Title: Protein content of mock-infected Drosophila S2 cells (1 to 225 of 1350)

Drosophila S2 cells, a macrophage-like line derived from late embryos, were mock-infected and harvested six hours later. They served as the uninfected reference for cells infected with Cricket paralysis virus, a non-enveloped positive-strand RNA virus of insects. Whole cell pellets were lysed and their proteins measured after light dimethyl labelling.

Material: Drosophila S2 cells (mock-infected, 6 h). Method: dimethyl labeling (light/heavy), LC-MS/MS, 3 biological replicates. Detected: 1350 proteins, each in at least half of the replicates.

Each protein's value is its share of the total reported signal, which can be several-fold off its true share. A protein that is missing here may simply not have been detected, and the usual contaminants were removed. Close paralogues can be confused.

1. Act5C (Actin-5C) [P10987] | 5.1%
2. eEF1alpha1 (Elongation factor 1-alpha 1) [P08736] | 4.1%
3. Hsp83 (Heat shock protein 83) [P02828] | 2.9%
4. Hsc70-4 (Heat shock 70 kDa protein cognate 4) [P11147] | 2.8%
5. Pdi (Protein disulfide-isomerase) [P54399] | 2.3%
6. eEF2 (Eukaryotic translation elongation factor 2) [P13060] | 2.2%
7. alphaTub84D/alphaTub84B/alphaTub85E (Tubulin alpha-3 chain) [P06605] | 1.4%
8. ERp60 (Protein disulfide-isomerase) [Q3YMU0] | 1.3%
9. Df31 (Anon1A4) [O16043] | 1.2%
10. betaTub56D/betaTub85D (Tubulin beta-1 chain) [Q24560] | 1.1%
11. 14-3-3epsilon (14-3-3 protein epsilon) [P92177] | 1%
12. tsr (Cofilin/actin-depolymerizing factor homolog) [P45594] | 0.84%
13. Hsc70-3 (Endoplasmic reticulum chaperone BiP) [P29844] | 0.8%
14. Dmel\CG2852 (Peptidyl-prolyl cis-trans isomerase) [Q9W227] | 0.73%
15. Ar1 (Aldo-keto reductase 1B) [M9PF61] | 0.71%
16. Hsp60A (Heat shock protein 60A) [O02649] | 0.67%
17. 14-3-3zeta (14-3-3 protein zeta) [P29310] | 0.63%
18. CaBP1 (Protein disulfide-isomerase A6 homolog) [Q9V438] | 0.63%
19. eEF1gamma (Elongation factor 1-gamma) [Q9NJH0] | 0.62%
20. Gp93 (Heat shock protein 83) [Q9VAY2] | 0.61%
21. awd (Nucleoside diphosphate kinase) [P08879] | 0.58%
22. regucalcin (Regucalcin) [Q9VYR1] | 0.57%
23. RpS3 (Small ribosomal subunit protein uS3) [Q06559] | 0.55%
24. eIF4A (Eukaryotic initiation factor 4A) [Q02748] | 0.53%
25. Stip1 (Stress-induced-phosphoprotein 1) [Q9VPN5] | 0.53%
26. Calr (Calreticulin) [P29413] | 0.53%
27. zip (Zipper, isoform C) [Q59E58] | 0.53%
28. RpS3A (Small ribosomal subunit protein eS1) [P55830] | 0.52%
29. Gapdh2 (Glyceraldehyde-3-phosphate dehydrogenase 2) [P07487] | 0.52%
30. eEF1beta (Probable elongation factor 1-beta) [O96827] | 0.51%
31. fabp (Fatty acid-binding protein, muscle) [Q9VGM2] | 0.51%
32. RpL4 (Large ribosomal subunit protein uL4) [P09180] | 0.49%
33. Uba1 (E1 ubiquitin-activating enzyme) [Q8T0L3] | 0.48%
34. scf (Reticulocalbin-3) [Q9W0H8] | 0.46%
35. Prx2 (Peroxiredoxin 2) [Q9V3P0] | 0.45%
36. RpS9 (Small ribosomal subunit protein uS4) [P55935] | 0.44%
37. Chd64 (Transgelin) [Q9VZI1] | 0.43%
38. RpS2 (Small ribosomal subunit protein uS5) [P31009] | 0.41%
39. Hsp110 (Hsc70Cb, isoform A) [Q9VUC1] | 0.41%
40. Moe (Moesin/ezrin/radixin homolog 1) [P46150] | 0.4%
41. Gale (UDP-glucose 4-epimerase) [Q9W0P5] | 0.39%
42. RpLP0 (Large ribosomal subunit protein uL10) [P19889] | 0.39%
43. RpS7 (Small ribosomal subunit protein eS7) [Q9VA91] | 0.38%
44. Nlp (Nucleoplasmin-like protein) [Q27415] | 0.36%
45. Eno (Enolase) [P15007] | 0.36%
46. RpL5 (Large ribosomal subunit protein uL18) [Q9W5R8] | 0.36%
47. RpL6 (Large ribosomal subunit protein eL6) [Q9V9W2] | 0.36%
48. RpS19a (Small ribosomal subunit protein eS19A) [P39018] | 0.36%
49. RpS4 (Small ribosomal subunit protein eS4) [P41042] | 0.35%
50. RpL7A (Large ribosomal subunit protein eL8) [P46223] | 0.35%
51. sqd (RNA-binding protein squid) [Q08473] | 0.35%
52. CCT8 (T-complex protein 1 subunit theta) [Q7K3J0] | 0.35%
53. His4 (Histone H4) [P84040] | 0.34%
54. Hsc70-5 (Heat shock 70 kDa protein cognate 5) [P29845] | 0.34%
55. RpL7 (Large ribosomal subunit protein uL30) [P32100] | 0.34%
56. Idh (Isocitrate dehydrogenase) [Q7KUB0] | 0.33%
57. TER94 (Transitional endoplasmic reticulum ATPase TER94) [Q7KN62] | 0.33%
58. sta (Small ribosomal subunit protein uS2) [P38979] | 0.33%
59. pAbp (Polyadenylate-binding protein) [P21187] | 0.33%
60. RpS8 (Small ribosomal subunit protein eS8) [Q8MLY8] | 0.33%
61. Aldh (aldehyde dehydrogenase (NAD(+))) [Q9VLC5] | 0.32%
62. Rack1 (Small ribosomal subunit protein RACK1) [O18640] | 0.32%
63. RpL18A (Large ribosomal subunit protein eL20) [P41093] | 0.32%
64. Fkbp12 (Peptidyl-prolyl cis-trans isomerase Fkbp12) [P48375] | 0.31%
65. Cyp1 (Peptidyl-prolyl cis-trans isomerase) [P25007] | 0.31%
66. CCT6 (Chaperonin containing TCP1 subunit 6) [Q9VXQ5] | 0.3%
67. RpS16 (Small ribosomal subunit protein uS9) [Q9W237] | 0.3%
68. Chc (Clathrin heavy chain) [P29742] | 0.3%
69. RpLP1 (Large ribosomal subunit protein P1) [P08570] | 0.3%
70. Fkbp14 (peptidylprolyl isomerase) [Q9V3V2] | 0.3%
71. Mtpalpha (Trifunctional enzyme subunit alpha, mitochondrial) [Q8IPE8] | 0.3%
72. CCT2 (T-complex protein 1 subunit beta) [Q9W392] | 0.3%
73. ATPsynbeta (ATP synthase subunit beta, mitochondrial) [Q05825] | 0.29%
74. RpL13 (Large ribosomal subunit protein eL13) [P41126] | 0.29%
75. RpL3 (Large ribosomal subunit protein uL3) [O16797] | 0.29%
76. Tctp (Translationally-controlled tumor protein homolog) [Q9VGS2] | 0.29%
77. RpL10Ab (Large ribosomal subunit protein uL1) [Q9VTP4] | 0.29%
78. Hsp68 (Heat shock protein 68) [O97125] | 0.28%
79. mod (DNA-binding protein modulo) [P13469] | 0.28%
80. RpS15Aa/RpS15Ab (Small ribosomal subunit protein uS8A) [P48149] | 0.26%
81. Paics (Bifunctional phosphoribosylaminoimidazole carboxylase/phosphoribosylaminoimidazole succinocarboxamide synthetase) [Q9I7S8] | 0.26%
82. CCT7 (T-complex protein 1 subunit eta) [Q9VHL2] | 0.26%
83. Tudor-SN (Staphylococcal nuclease domain-containing protein 1) [Q9W0S7] | 0.26%
84. Tkt (transketolase) [Q7KSU6] | 0.26%
85. BEST:CK00496 (Uncharacterized protein, isoform A) [Q9VRP2] | 0.26%
86. RpS18 (Small ribosomal subunit protein uS13) [P41094] | 0.25%
87. GstD1 (Glutathione S-transferase D1) [P20432] | 0.25%
88. RpL19 (Large ribosomal subunit protein eL19) [P36241] | 0.25%
89. RpL23A (FI01658p) [Q9W0A8] | 0.24%
90. Pyk (Pyruvate kinase) [O62619] | 0.24%
91. bic (Transcription factor BTF3) [Q7KM15] | 0.23%
92. chic (Profilin) [P25843] | 0.23%
93. Karybeta3 (FI07923p) [Q9VN44] | 0.23%
94. blw (ATP synthase subunit alpha, mitochondrial) [P35381] | 0.23%
95. CCT1 (T-complex protein 1 subunit alpha) [P12613] | 0.22%
96. RpL22 (Large ribosomal subunit protein eL22) [P50887] | 0.22%
97. RpL8 (Large ribosomal subunit protein uL2) [Q9V3G1] | 0.22%
98. CCT3 (T-complex protein 1 subunit gamma) [P48605] | 0.22%
99. capt (Adenylyl cyclase-associated protein) [Q9VPX7] | 0.21%
100. AnxB10 (Annexin B10) [P22465] | 0.21%
101. Nurf-38 (Inorganic pyrophosphatase) [O77460] | 0.21%
102. RpL18 (Large ribosomal subunit protein eL18) [Q9VS34] | 0.21%
103. Hel25E (ATP-dependent RNA helicase WM6) [Q27268] | 0.21%
104. CCT5 (T-complex protein 1 subunit epsilon) [A1Z8U4] | 0.21%
105. scu (3-hydroxyacyl-CoA dehydrogenase type-2) [O18404] | 0.2%
106. RpS13 (Small ribosomal subunit protein uS15) [Q03334] | 0.2%
107. Dmel\CG11267 (10 kDa heat shock protein, mitochondrial) [Q9VU35] | 0.2%
108. RpS10b (Small ribosomal subunit protein eS10B) [Q9VWG3] | 0.2%
109. RpL14 (Large ribosomal subunit protein eL14) [P55841] | 0.2%
110. Trx2 (Thioredoxin-2) [Q9V429] | 0.2%
111. His1 (Histone H1) [P02255] | 0.2%
112. Prosalpha6 (Proteasome subunit alpha type-1) [P12881] | 0.2%
113. dUTPase (Deoxyuridine 5'-triphosphate nucleotidohydrolase) [Q8IPB1] | 0.19%
114. DppIII (Dipeptidyl peptidase 3) [Q9VHR8] | 0.19%
115. AnxB9 (Annexin B9) [P22464] | 0.19%
116. lost (LD30155p) [Q9VN21] | 0.19%
117. RpL9 (Large ribosomal subunit protein uL6) [P50882] | 0.19%
118. RpL26 (GEO07453p1) [Q9VVU2] | 0.19%
119. smt3 (Small ubiquitin-related modifier) [O97102] | 0.19%
120. Ran (GTP-binding nuclear protein Ran) [Q9VZ23] | 0.19%
121. Grp170 (Hypoxia up-regulated protein 1) [O46067] | 0.19%
122. RpL21 (Large ribosomal subunit protein eL21) [Q9V9M7] | 0.19%
123. RpL11 (Large ribosomal subunit protein uL5) [P46222] | 0.18%
124. RpL23 (Large ribosomal subunit protein uL14) [P48159] | 0.18%
125. Dp1 (Dodeca-satellite-binding protein 1, isoform A) [Q7KN75] | 0.18%
126. RpL13A (Large ribosomal subunit protein uL13) [Q9VNE9] | 0.18%
127. Bacc (Bacchus) [Q9VQF7] | 0.18%
128. Mdh2 (Malate dehydrogenase, mitochondrial) [Q9VEB1] | 0.18%
129. Jupiter (Microtubule-associated protein Jupiter) [Q9I7K0] | 0.18%
130. alpha-Spec (Spectrin alpha chain) [P13395] | 0.18%
131. Trxr1 (Thioredoxin reductase 1, mitochondrial) [P91938] | 0.18%
132. RpL15 (Large ribosomal subunit protein eL15) [O17445] | 0.18%
133. CCT4 (T-complex protein 1 subunit delta) [Q9VK69] | 0.18%
134. RpL31 (Large ribosomal subunit protein eL31) [Q9V597] | 0.17%
135. Inos (Inositol-3-phosphate synthase) [O97477] | 0.17%
136. RpLP2 (Large ribosomal subunit protein P2) [P05389] | 0.17%
137. eIF3a (Eukaryotic translation initiation factor 3 subunit A) [Q9VN25] | 0.17%
138. RpL27 (60S ribosomal protein L27) [Q9VBN5] | 0.17%
139. GCS2alpha (Glucosidase II subunit alpha) [Q7KMM4] | 0.17%
140. Gdi (Rab GDP dissociation inhibitor) [Q9VLB7] | 0.17%
141. Hrb98DE (Heterogeneous nuclear ribonucleoprotein A1) [P07909] | 0.17%
142. RpL28 (Large ribosomal subunit protein eL28) [Q9VZS5] | 0.17%
143. mAcon1 (Aconitate hydratase, mitochondrial) [Q9VIE8] | 0.17%
144. Glts (Glutamate synthase [NADH]) [Q9VVA4] | 0.17%
145. AlaRS (Alanine--tRNA ligase, cytoplasmic) [Q9VLM8] | 0.16%
146. alphaCOP (Coatomer subunit alpha) [Q9W0B8] | 0.16%
147. RpS17 (Small ribosomal subunit protein eS17) [P17704] | 0.16%
148. Dmel\CG7518 (Uncharacterized protein, isoform I) [E1JIJ7] | 0.16%
149. RpL40/RpS27A/Ubi-p63E (Ubiquitin-ribosomal protein eL40 fusion protein) [P18101] | 0.16%
150. Fkbp59 (FK506-binding protein 59) [Q9VL78] | 0.16%
151. His2B (Histone H2B) [P02283] | 0.16%
152. Acaa (HL08109p) [Q9VL70] | 0.16%
153. RpL34b (Large ribosomal subunit protein eL34) [Q9VHE5] | 0.16%
154. Ald1 (Fructose-bisphosphate aldolase) [P07764] | 0.16%
155. RpS6 (Small ribosomal subunit protein eS6) [P29327] | 0.15%
156. B7Z0X1 (Serine hydroxymethyltransferase) | 0.15%
157. Rm62 (ATP-dependent RNA helicase p62) [P19109] | 0.15%
158. eEF5 (Eukaryotic translation initiation factor 5A) [Q9GU68] | 0.15%
159. RpL10 (Large ribosomal subunit protein uL16) [O61231] | 0.15%
160. Vha68-2 (V-type proton ATPase catalytic subunit A isoform 2) [Q27331] | 0.15%
161. Sgt (LD24721p) [Q9VJD4] | 0.15%
162. RpL35A (Large ribosomal subunit protein eL33) [Q9VNB9] | 0.15%
163. B52 (Serine-arginine protein 55) [P26686] | 0.14%
164. RpL27A (Large ribosomal subunit protein uL15) [P41092] | 0.14%
165. La (La protein homolog) [P40796] | 0.14%
166. Nacalpha (Nascent polypeptide-associated complex subunit alpha) [Q94518] | 0.14%
167. Dmel\CG6891 (Coactosin-like protein) [Q9VWQ7] | 0.14%
168. RpS25 (Small ribosomal subunit protein eS25) [P48588] | 0.14%
169. Sod1 (Superoxide dismutase [Cu-Zn]) [P61851] | 0.14%
170. Cam (Calmodulin) [P62152] | 0.14%
171. Cndp2 (Carnosine dipeptidase 2, isoform A) [Q8MT58] | 0.14%
172. RpL30 (Large ribosomal subunit protein eL30) [Q9VJ19] | 0.14%
173. Akap200 (A-kinase anchor protein 200) [Q9VLL3] | 0.13%
174. Prosalpha7 (Proteasome subunit alpha type-3) [Q9V5C6] | 0.13%
175. eEF1delta (Probable elongation factor 1-delta) [Q9VL18] | 0.13%
176. Hrb27C (Heterogeneous nuclear ribonucleoprotein 27C) [P48809] | 0.13%
177. ThrRS (threonine--tRNA ligase) [Q8IP94] | 0.13%
178. bel (ATP-dependent RNA helicase bel) [Q9VHP0] | 0.13%
179. Pgk (Phosphoglycerate kinase) [Q01604] | 0.13%
180. RpS15 (40S ribosomal protein S15) [Q7JZW2] | 0.13%
181. Prosalpha1 (Proteasome subunit alpha type-6) [Q9XZJ4] | 0.13%
182. betaTub60D (Tubulin beta-3 chain) [P08841] | 0.13%
183. RpS28b (Small ribosomal subunit protein eS28) [Q9W334] | 0.13%
184. Past1 (Achaete scute target 1, isoform B) [Q8T6I0] | 0.12%
185. PH4alphaEFB (procollagen-proline 4-dioxygenase) [Q9VA69] | 0.12%
186. Fib (rRNA 2'-O-methyltransferase fibrillarin) [Q9W1V3] | 0.12%
187. Dmel\CG8507 (LD29322p) [Q9VH64] | 0.12%
188. deltaCOP (Coatomer subunit delta) [Q7K7G0] | 0.12%
189. Ntf-2 (NTF2-related export protein) [Q9VRD6] | 0.12%
190. His3 (Histone H3) [P02299] | 0.12%
191. RpL17 (Large ribosomal subunit protein uL22) [Q9W3W8] | 0.12%
192. eIF3i (Eukaryotic translation initiation factor 3 subunit I) [O02195] | 0.12%
193. vkg (Viking, isoform A) [Q9VMV5] | 0.12%
194. Ahcy (Adenosylhomocysteinase) [Q27580] | 0.12%
195. RhoGDI (Rho GDP-dissociation inhibitor 3) [Q9VW59] | 0.12%
196. Gfat2 (glutamine--fructose-6-phosphate transaminase (isomerizing)) [Q9VAW3] | 0.12%
197. TppII (Tripeptidyl-peptidase 2) [Q9V6K1] | 0.12%
198. eIF3c (Eukaryotic translation initiation factor 3 subunit C) [A1ZAX1] | 0.11%
199. Droj2 (DnaJ-like-2, isoform A) [Q9VFV9] | 0.11%
200. eIF2gamma (Eukaryotic translation initiation factor 2 subunit 3) [Q24208] | 0.11%
201. beta'COP (Coatomer subunit beta') [O62621] | 0.11%
202. Nap1 (LD21576p) [Q9W1G7] | 0.11%
203. Col4a1 (Collagen alpha-1(IV) chain) [P08120] | 0.11%
204. RpL36 (Large ribosomal subunit protein eL36) [P49630] | 0.11%
205. sel (Protein seele) [Q7JXF7] | 0.11%
206. RpL24 (Large ribosomal subunit protein eL24) [Q9VJY6] | 0.11%
207. betaCOP (Coatomer subunit beta) [P45437] | 0.11%
208. Dmel\CG14715 (Peptidyl-prolyl cis-trans isomerase) [Q9VGK3] | 0.11%
209. cher (Filamin-A) [Q9VEN1] | 0.11%
210. Pp2A-29B (Serine/threonine-protein phosphatase PP2A 65 kDa regulatory subunit) [P36179] | 0.11%
211. RpS23 (Small ribosomal subunit protein uS12) [Q8T3U2] | 0.11%
212. Eb1 (Eb1, isoform A) [Q7JZD3] | 0.11%
213. Clic (Chloride intracellular channel Clic) [Q9VY78] | 0.11%
214. eIF5B (Eukaryotic translation initiation factor 5B) [Q9VZP5] | 0.11%
215. Sps1 (Inactive selenide, water dikinase-like protein) [O18373] | 0.11%
216. Got2 (Aspartate aminotransferase) [Q9VQ61] | 0.11%
217. SerRS (serine--tRNA ligase) [Q9VQL1] | 0.1%
218. eIF4G [O61380] | 0.1%
219. LKRSDH (Alpha-aminoadipic semialdehyde synthase, mitochondrial) [Q9VLX0] | 0.1%
220. RpS11 (Small ribosomal subunit protein uS17) [Q0E9B6] | 0.1%
221. REG (LD45860p) [Q9V3P3] | 0.1%
222. Dmel\CG5174 (Uncharacterized protein, isoform J) [A1ZB77] | 0.1%
223. Cat (Catalase) [P17336] | 0.1%
224. His2Av (Histone H2A.v) [P08985] | 0.1%
225. emb (Exportin-1) [Q9TVM2] | 0.1%

Cytoskeletal and translation proteins lead the list, chiefly actin, elongation factors 1-alpha and 2, and tubulins. Cytosolic chaperones (Hsp83, Hsc70-4) and ER folding enzymes (PDI, ERp60, BiP, calreticulin) follow closely, consistent with a secretory, hemocyte-like cell.